Title: csoR (Copper-sensing transcriptional repressor CsoR) in Bacillus subtilis [O32222]

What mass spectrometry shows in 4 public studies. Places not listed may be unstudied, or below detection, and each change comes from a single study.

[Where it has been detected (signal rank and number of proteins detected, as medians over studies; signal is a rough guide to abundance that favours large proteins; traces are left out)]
• cultured cells: rank 720 of 1600 (3 studies, 650 to 1100)
• pellicle biofilm: rank 1400 of 2500 (1 study)

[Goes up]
• Bacillus subtilis PY79 cells with stop codons in rsbRA and rsbS and deletion of other stressosome components | 3% ethanol (60 min) vs untreated, in rsbRA/rsbS stop-codon strain | 2-fold (n=3)

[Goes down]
• pellicle biofilm of Bacillus subtilis NCIB 3610 | 20 h vs 8 h of biofilm growth | 1.7-fold (n=3)